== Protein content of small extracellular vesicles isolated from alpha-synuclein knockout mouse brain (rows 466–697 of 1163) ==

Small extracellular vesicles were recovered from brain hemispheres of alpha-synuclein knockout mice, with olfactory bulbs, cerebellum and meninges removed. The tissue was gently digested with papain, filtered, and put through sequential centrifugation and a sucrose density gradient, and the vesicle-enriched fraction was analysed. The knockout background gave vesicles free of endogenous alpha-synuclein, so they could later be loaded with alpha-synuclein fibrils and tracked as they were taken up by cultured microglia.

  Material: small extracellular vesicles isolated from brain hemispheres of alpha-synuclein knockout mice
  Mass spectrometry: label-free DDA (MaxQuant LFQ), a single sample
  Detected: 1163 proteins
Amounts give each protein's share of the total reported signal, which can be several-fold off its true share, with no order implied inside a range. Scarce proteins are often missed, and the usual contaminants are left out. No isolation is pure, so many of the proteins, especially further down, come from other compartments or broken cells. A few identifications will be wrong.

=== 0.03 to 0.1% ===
  Acly – ATP-citrate synthase — known location: cytoplasm and cytosol
  Actr2 – Actin-related protein 2 — known location: cytoplasm and cytoskeleton
  Ahcy – Adenosylhomocysteinase — known location: cytoplasm and melanosome
  Akr1a1 – Aldo-keto reductase family 1 member A1 — known location: cytoplasm and cytosol
  Ap1b1 – AP-1 complex subunit beta-1 — known location: cytoplasmic vesicle and clathrin-coated vesicle membrane
  Arpc2 – Actin-related protein 2/3 complex subunit 2 — known location: cytoplasm and cytoskeleton
  Arpc5 – Actin-related protein 2/3 complex subunit 5 — known location: cytoplasm and cytoskeleton
  Arpc5l – Actin-related protein 2/3 complex subunit 5-like protein — known location: cytoplasm and cytoskeleton
  Atp5f1b – ATP synthase F(1) complex catalytic subunit beta, mitochondrial — known location: mitochondrion
  Atp6v1d – V-type proton ATPase subunit D — known location: membrane and cytoplasmic vesicle
  Ca4 – Carbonic anhydrase 4 — known location: cell membrane
  Cadm1 – Cell adhesion molecule 1 — known location: cell membrane and synaptic cell membrane
  Cap2 – Adenylyl cyclase-associated protein 2 — known location: cell membrane
  Capza2 – F-actin-capping protein subunit alpha-2
  Capzb – F-actin-capping protein subunit beta — known location: cytoplasm and cytoskeleton
  Cct2 – T-complex protein 1 subunit beta — known location: cytoplasm
  Clu – Clusterin — known location: secreted and nucleus
  Cox5b – Cytochrome c oxidase subunit 5B, mitochondrial — known location: mitochondrion
  Cox6b1 – Cytochrome c oxidase subunit 6B1 — known location: mitochondrion
  Cox7a2 – Cytochrome c oxidase subunit 7A2, mitochondrial — known location: mitochondrion
  Cox7c – Cytochrome c oxidase subunit 7C, mitochondrial — known location: mitochondrion
  Creld1 – Protein disulfide isomerase Creld1 — known location: membrane
  Crym – Ketimine reductase mu-crystallin — known location: cytoplasm
  Dync1h1 – Cytoplasmic dynein 1 heavy chain 1 — known location: cytoplasm and cytoskeleton
  Emb – Embigin — known location: cell membrane and synapse
  Emc7 – Endoplasmic reticulum membrane protein complex subunit 7 — known location: endoplasmic reticulum
  Ephx1 – Epoxide hydrolase 1 — known location: microsome membrane and endoplasmic reticulum
  Erp44 – Endoplasmic reticulum resident protein 44 — known location: endoplasmic reticulum
  Fxyd6 – FXYD domain-containing ion transport regulator 6 — known location: cell membrane
  Gabbr1 – Gamma-aminobutyric acid type B receptor subunit 1 — known location: cell membrane and postsynaptic cell membrane
  Gabra2 – Gamma-aminobutyric acid receptor subunit alpha-2 — known location: postsynaptic cell membrane and cell membrane
  Gpd1l – Glycerol-3-phosphate dehydrogenase 1-like protein — known location: cytoplasm
  Grm5 – Metabotropic glutamate receptor 5 — known location: cell membrane
  Hmgb1 – High mobility group protein B1 — known location: nucleus and cytoplasm
  Hspa4 – Heat shock 70 kDa protein 4 — known location: cytoplasm
  Hspa4l – Heat shock 70 kDa protein 4L — known location: cytoplasm and nucleus
  Hspd1 – 60 kDa heat shock protein, mitochondrial — known location: mitochondrion
  Lap3 – Cytosol aminopeptidase — known location: cytoplasm
  Lin7a – Protein lin-7 homolog A — known location: cell membrane and basolateral cell membrane
  Lrpap1 – Alpha-2-macroglobulin receptor-associated protein — known location: rough endoplasmic reticulum lumen and endoplasmic reticulum
  M6pr – Cation-dependent mannose-6-phosphate receptor — known location: lysosome
  Map1lc3a – Microtubule-associated protein 1 light chain 3 alpha — known location: endomembrane system and cytoplasmic vesicle
  Mpdu1 – Mannose-P-dolichol utilization defect 1 protein — known location: membrane
  Mpp2 – MAGUK p55 subfamily member 2 — known location: cell projection and dendrite
  Nckap1 – Nck-associated protein 1 — known location: cell membrane and cell projection
  Ndufb4 – NADH dehydrogenase [ubiquinone] 1 beta subcomplex subunit 4 — known location: mitochondrion
  Ndufb5 – NADH dehydrogenase [ubiquinone] 1 beta subcomplex subunit 5, mitochondrial — known location: mitochondrion
  Nrn1 – Neuritin — known location: cell membrane and synapse
  Pals2 – Protein PALS2 — known location: membrane
  Pcyox1l – Prenylcysteine oxidase 1-like — known location: secreted
  Pde2a – cGMP-dependent 3',5'-cyclic phosphodiesterase — known location: cytoplasm and mitochondrion
  Pdia4 – Protein disulfide-isomerase A4 — known location: endoplasmic reticulum and melanosome
  Pgm1 – Phosphoglucomutase-1 — known location: cytoplasm
  Phgdh – D-3-phosphoglycerate dehydrogenase
  Pigs – GPI-anchor transamidase component PIGS — known location: endoplasmic reticulum
  Plcb1 – 1-phosphatidylinositol 4,5-bisphosphate phosphodiesterase beta-1 — known location: nucleus and cytoplasm
  Plpp3 – Phospholipid phosphatase 3 — known location: cell membrane and basolateral cell membrane
  Ppp1r7 – Protein phosphatase 1 regulatory subunit 7 — known location: nucleus
  Ppp2ca/Ppp2cb – Serine/threonine-protein phosphatase 2A catalytic subunit alpha isoform — known location: cytoplasm and nucleus
  Prkar2a – cAMP-dependent protein kinase type II-alpha regulatory subunit — known location: cytoplasm and cell membrane
  Prkca – Protein kinase C alpha type — known location: cytoplasm and cell membrane
  Psma3 – Proteasome subunit alpha type-3 — known location: cytoplasm and nucleus
  Psma7/Psma8 – Proteasome subunit alpha type-7 — known location: cytoplasm and nucleus
  Psmb5 – Proteasome subunit beta type-5 — known location: cytoplasm and nucleus
  Ptprs – Receptor-type tyrosine-protein phosphatase S — known location: cell membrane and cell projection
  Rtn4 – Reticulon-4 — known location: endoplasmic reticulum and cell membrane
  Scn2a/Scn9a – Sodium channel protein type 2 subunit alpha — known location: cell membrane
  Sdha – Succinate dehydrogenase [ubiquinone] flavoprotein subunit, mitochondrial — known location: mitochondrion
  Slc2a1 – Solute carrier family 2, facilitated glucose transporter member 1 — known location: cell membrane and photoreceptor inner segment
  Slc6a17 – Sodium-dependent neutral amino acid transporter SLC6A17 — known location: cytoplasmic vesicle and secretory vesicle
  Slc6a9 – Sodium- and chloride-dependent glycine transporter 1 — known location: cell membrane
  Spr – Sepiapterin reductase — known location: cytoplasm
  Sptan1 – Spectrin alpha chain, non-erythrocytic 1 — known location: cytoplasm and cytoskeleton
  Synj1 – Synaptojanin-1 — known location: cytoplasm and perinuclear region
  Taldo1 – Transaldolase — known location: nucleus and cytoplasm
  Tf – Serotransferrin — known location: secreted
  Tmed2 – Transmembrane emp24 domain-containing protein 2 — known location: cytoplasmic vesicle membrane and cytoplasmic vesicle
  Tmed9 – Transmembrane emp24 domain-containing protein 9 — known location: endoplasmic reticulum and Golgi
  Tmem109 – Voltage-gated monoatomic cation channel TMEM109 — known location: nucleus and endoplasmic reticulum
  Tpt1 – Translationally-controlled tumor protein — known location: cytoplasm
  Ttr – Transthyretin — known location: secreted
  Ube2l3 – Ubiquitin-conjugating enzyme E2 L3 — known location: nucleus and cytoplasm
  Usp5 – Ubiquitin carboxyl-terminal hydrolase 5 — known location: cytoplasm and stress granule
  Vcan – Versican core protein — known location: secreted and extracellular space
  Wbp2 – WW domain-binding protein 2 — known location: cytoplasm and nucleus

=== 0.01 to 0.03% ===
  Aars1 – Alanine--tRNA ligase, cytoplasmic — known location: cytoplasm and nucleus
  Acat1 – Acetyl-CoA acetyltransferase, mitochondrial — known location: mitochondrion
  Acot13 – Acyl-coenzyme A thioesterase 13 — known location: cytoplasm and cytosol
  Acsl6 – Long-chain-fatty-acid--CoA ligase 6 — known location: mitochondrion and peroxisome
  Actr3 – Actin-related protein 3 — known location: cytoplasm and cytoskeleton
  Acyp1 – Acylphosphatase-1
  Adam11 – Disintegrin and metalloproteinase domain-containing protein 11 — known location: presynaptic cell membrane and perikaryon
  Adh5 – Alcohol dehydrogenase class-3 — known location: cytoplasm
  Agpat3 – 1-acyl-sn-glycerol-3-phosphate acyltransferase gamma — known location: endoplasmic reticulum and nucleus
  Akap7 – A-kinase anchor protein 7 isoform alpha — known location: lateral cell membrane
  Aldh1l1 – Cytosolic 10-formyltetrahydrofolate dehydrogenase — known location: cytoplasm and cytosol
  Aldh2 – Aldehyde dehydrogenase, mitochondrial — known location: mitochondrion
  Aldh5a1 – Succinate-semialdehyde dehydrogenase, mitochondrial — known location: mitochondrion
  Ank2 – Ankyrin-2 — known location: cytoplasm and cytoskeleton
  Arf4 – ADP-ribosylation factor 4 — known location: Golgi and membrane
  Arpc1a – Actin-related protein 2/3 complex subunit 1A — known location: cytoplasm and cytoskeleton
  Aspa – Aspartoacylase — known location: cytoplasm and nucleus
  Ass1 – Argininosuccinate synthase — known location: cytoplasm and cytosol
  Atp6ap2 – Renin receptor — known location: endoplasmic reticulum and lysosome
  Atp6v1f – V-type proton ATPase subunit F — known location: cytoplasmic vesicle and secretory vesicle
  Atp9a – Probable phospholipid-transporting ATPase IIA — known location: early endosome membrane and recycling endosome membrane
  B3gat3 – Galactosylgalactosylxylosylprotein 3-beta-glucuronosyltransferase 3 — known location: Golgi
  C1qb – Complement C1q subcomponent subunit B — known location: secreted and cell surface
  Cacna2d2 – Voltage-dependent calcium channel subunit alpha-2/delta-2 — known location: membrane
  Cacna2d3 – Voltage-dependent calcium channel subunit alpha-2/delta-3 — known location: membrane
  Cacng8 – Voltage-dependent calcium channel gamma-8 subunit — known location: cell membrane and postsynaptic density membrane
  Camk2b – Calcium/calmodulin-dependent protein kinase type II subunit beta — known location: cytoplasm and cytoskeleton
  Cct7 – T-complex protein 1 subunit eta — known location: cytoplasm
  Chl1 – Neural cell adhesion molecule L1-like protein — known location: cell membrane and secreted
  Cisd2 – CDGSH iron-sulfur domain-containing protein 2 — known location: endoplasmic reticulum and mitochondrion
  Ckap4 – Cytoskeleton-associated protein 4 — known location: endoplasmic reticulum and cell membrane
  Clta – Clathrin light chain A — known location: cytoplasmic vesicle membrane and membrane
  Cmpk1 – UMP-CMP kinase — known location: nucleus and cytoplasm
  Cotl1 – Coactosin-like protein — known location: cytoplasm and cytoskeleton
  Cpne4 – Copine-4
  Cspg5 – Chondroitin sulfate proteoglycan 5 — known location: cell membrane and synaptic cell membrane
  Diras2 – GTP-binding protein Di-Ras2 — known location: cell membrane
  Dld – Dihydrolipoyl dehydrogenase, mitochondrial — known location: mitochondrion and nucleus
  Dlg4 – Disks large homolog 4 — known location: cell membrane and postsynaptic density
  Dpm1 – Dolichol-phosphate mannosyltransferase subunit 1 — known location: endoplasmic reticulum
  Dpysl4 – Dihydropyrimidinase-related protein 4 — known location: cytoplasm
  Dpysl5 – Dihydropyrimidinase-related protein 5 — known location: cytoplasm
  Dynlrb1 – Dynein light chain roadblock-type 1 — known location: cytoplasm and cytoskeleton
  Eef1g – Elongation factor 1-gamma
  Ehd3 – EH domain-containing protein 3 — known location: recycling endosome membrane and cell membrane
  Emc1 – ER membrane protein complex subunit 1 — known location: endoplasmic reticulum
  Endod1 – Endonuclease domain-containing 1 protein — known location: secreted
  Enpp6 – Glycerophosphocholine cholinephosphodiesterase ENPP6 — known location: cell membrane
  Epb41l2 – Band 4.1-like protein 2 — known location: cytoplasm and cytoskeleton
  Esd – S-formylglutathione hydrolase — known location: cytoplasm and cytoplasmic vesicle
  Fasn – Fatty acid synthase — known location: cytoplasm and melanosome
  Ftl1 – Ferritin light chain 1 — known location: cytoplasm and cytoplasmic vesicle
  Fyn – Tyrosine-protein kinase Fyn — known location: cytoplasm and nucleus
  Gabrb2 – Gamma-aminobutyric acid receptor subunit beta-2 — known location: postsynaptic cell membrane and cell membrane
  Glg1 – Golgi apparatus protein 1 — known location: cell membrane and Golgi
  Gmfb – Glia maturation factor beta
  Gna13 – Guanine nucleotide-binding protein subunit alpha-13 — known location: membrane and melanosome
  Gpr37l1 – G-protein coupled receptor 37-like 1 — known location: cell membrane and cell projection
  Gpx4 – Phospholipid hydroperoxide glutathione peroxidase GPX4 — known location: mitochondrion and cytoplasm
  Grin2b – Glutamate receptor ionotropic, NMDA 2B — known location: cell membrane and postsynaptic cell membrane
  Gsta4 – Glutathione S-transferase A4 — known location: cytoplasm
  H1-2/H1-3/H1-4 – Histone H1.2 — known location: nucleus and chromosome
  Hapln1 – Hyaluronan and proteoglycan link protein 1 — known location: secreted and extracellular space
  Hapln4 – Hyaluronan and proteoglycan link protein 4 — known location: secreted and extracellular space
  Hpcal1 – Hippocalcin-like protein 1 — known location: membrane
  Hsph1 – Heat shock protein 105 kDa — known location: cytoplasm and nucleus
  Idh1 – Isocitrate dehydrogenase [NADP] cytoplasmic — known location: cytoplasm and cytosol
  Itfg1 – T-cell immunomodulatory protein — known location: secreted and membrane
  Itm2c – Integral membrane protein 2C — known location: lysosome and cell membrane
  Kcnma1 – Calcium-activated potassium channel subunit alpha-1 — known location: cell membrane
  Kctd12 – BTB/POZ domain-containing protein KCTD12 — known location: presynaptic cell membrane and postsynaptic cell membrane
  Lancl2 – LanC-like protein 2 — known location: nucleus and cytoplasm
  Lingo1 – Leucine-rich repeat and immunoglobulin-like domain-containing nogo receptor-interacting protein 1 — known location: cell membrane
  Lman1 – Protein ERGIC-53 — known location: endoplasmic reticulum and Golgi
  Lnpep – Leucyl-cystinyl aminopeptidase — known location: cell membrane and endomembrane system
  Maob – Amine oxidase [flavin-containing] B — known location: mitochondrion
  Mapre3 – Microtubule-associated protein RP/EB family member 3 — known location: cytoplasm and cytoskeleton
  Mblac2 – Acyl-coenzyme A thioesterase MBLAC2 — known location: endoplasmic reticulum and cell membrane
  Mboat7 – Membrane-bound acylglycerophosphatidylinositol O-acyltransferase MBOAT7 — known location: endoplasmic reticulum
  Mlec – Malectin — known location: endoplasmic reticulum
  Mtch2 – Mitochondrial carrier homolog 2 — known location: mitochondrion
  Mtnd5 – NADH-ubiquinone oxidoreductase chain 5 — known location: mitochondrion
  Mydgf – Myeloid-derived growth factor — known location: secreted and endoplasmic reticulum
  Myl6 – Myosin light polypeptide 6
  Naxe – NAD(P)H-hydrate epimerase — known location: mitochondrion and secreted
  Ncstn – Nicastrin — known location: membrane and cytoplasmic vesicle membrane
  Ndrg4 – Protein NDRG4 — known location: cytoplasm and cytosol
  Ndufc2 – NADH dehydrogenase [ubiquinone] 1 subunit C2 — known location: mitochondrion
  Nectin1 – Nectin-1 — known location: cell membrane and cell junction
  Nedd8 – Ubiquitin-like protein NEDD8 — known location: nucleus
  Nme2 – Nucleoside diphosphate kinase B — known location: cytoplasm and cell projection
  Nt5c – 5'(3')-deoxyribonucleotidase, cytosolic type — known location: cytoplasm
  Nutf2 – Nuclear transport factor 2 — known location: cytoplasm and cytosol
  Pafah1b1 – Platelet-activating factor acetylhydrolase IB subunit beta — known location: cytoplasm and cytoskeleton
  Palm – Paralemmin-1 — known location: cell membrane and cell projection
  Park7 – Parkinson disease protein 7 homolog — known location: cell membrane and cytoplasm
  Pcbp1 – Poly(rC)-binding protein 1 — known location: nucleus and cytoplasm
  Pcsk1n – ProSAAS — known location: secreted and Golgi
  Pea15 – Astrocytic phosphoprotein PEA-15 — known location: cytoplasm
  Pfkp – ATP-dependent 6-phosphofructokinase, platelet type — known location: cytoplasm
  Pgm2l1 – Glucose 1,6-bisphosphate synthase — known location: cytoplasm and cytosol
  Phyhip – Phytanoyl-CoA hydroxylase-interacting protein
  Plscr3 – Phospholipid scramblase 3 — known location: mitochondrion and nucleus
  Ppa1 – Inorganic pyrophosphatase — known location: cytoplasm
  Ppid – Peptidyl-prolyl cis-trans isomerase D — known location: cytoplasm and nucleus
  Ppp1cb – Serine/threonine-protein phosphatase PP1-beta catalytic subunit — known location: cytoplasm and nucleus
  Ppp2r2a – Serine/threonine-protein phosphatase 2A 55 kDa regulatory subunit B alpha isoform
  Psd3 – PH and SEC7 domain-containing protein 3 — known location: cell membrane and cell projection
  Psma5 – Proteasome subunit alpha type-5 — known location: cytoplasm and nucleus
  Psmb1 – Proteasome subunit beta type-1 — known location: cytoplasm and nucleus
  Ptpa – Serine/threonine-protein phosphatase 2A activator — known location: cytoplasm and nucleus
  Ptprn2 – Receptor-type tyrosine-protein phosphatase N2 — known location: cytoplasmic vesicle and secretory vesicle membrane
  Pura – Transcriptional activator protein Pur-alpha — known location: nucleus
  Rab18 – Ras-related protein Rab-18 — known location: endoplasmic reticulum and Golgi
  Rab1b – Ras-related protein Rab-1B — known location: cytoplasm and membrane
  Rab35 – Ras-related protein Rab-35 — known location: cell membrane and membrane
  Rab3b – Ras-related protein Rab-3B — known location: cell membrane and Golgi
  Rdx – Radixin — known location: cell membrane and cytoplasm
  Scrn1 – Secernin-1 — known location: cytoplasm
  Sdhb – Succinate dehydrogenase [ubiquinone] iron-sulfur subunit, mitochondrial — known location: mitochondrion
  Set – Protein SET — known location: cytoplasm and cytosol
  Slc17a6 – Vesicular glutamate transporter 2 — known location: cytoplasmic vesicle and secretory vesicle
  Slc44a1 – Choline transporter-like protein 1 — known location: cell membrane and mitochondrion
  Slc6a7 – Sodium-dependent proline transporter — known location: synaptic cell membrane
  Slc9a1 – Sodium/hydrogen exchanger 1 — known location: cell membrane and basolateral cell membrane
  Sorcs2 – VPS10 domain-containing receptor SorCS2 — known location: cell membrane and cell projection
  Sort1 – Sortilin — known location: Golgi and endosome membrane
  Sptbn1 – Spectrin beta chain, non-erythrocytic 1 — known location: cytoplasm and cytoskeleton
  Ssr4 – Translocon-associated protein subunit delta — known location: endoplasmic reticulum
  St13 – Hsc70-interacting protein — known location: cytoplasm
  Stip1 – Stress-induced-phosphoprotein 1 — known location: cytoplasm and nucleus
  Stxbp5 – Syntaxin-binding protein 5 — known location: cytoplasm and cell membrane
  Sucla2 – Succinate--CoA ligase [ADP-forming] subunit beta, mitochondrial — known location: mitochondrion
  Synpr – Synaptoporin — known location: cytoplasmic vesicle and secretory vesicle
  Tagln3 – Transgelin-3
  Tcp1 – T-complex protein 1 subunit alpha — known location: cytoplasm and cytosol
  Them6 – Protein THEM6 — known location: secreted
  Tmed4 – Transmembrane emp24 domain-containing protein 4 — known location: endoplasmic reticulum
  Tpm3 – Tropomyosin alpha-3 chain — known location: cytoplasm and cytoskeleton
  Tppp3 – Tubulin polymerization-promoting protein family member 3 — known location: cytoplasm and cytoskeleton
  Txndc17 – Thioredoxin domain-containing protein 17 — known location: cytoplasm
  Txnrd1 – Thioredoxin reductase 1, cytoplasmic — known location: cytoplasm
  Ube2v2/Ube2v1 – Ubiquitin-conjugating enzyme E2 variant 2
  Uggt1 – UDP-glucose:glycoprotein glucosyltransferase 1 — known location: endoplasmic reticulum
  Ugp2 – UTP--glucose-1-phosphate uridylyltransferase — known location: cytoplasm
  Vps35 – Vacuolar protein sorting-associated protein 35 — known location: cytoplasm and membrane
  Ykt6 – Synaptobrevin homolog YKT6 — known location: cytoplasm and cytosol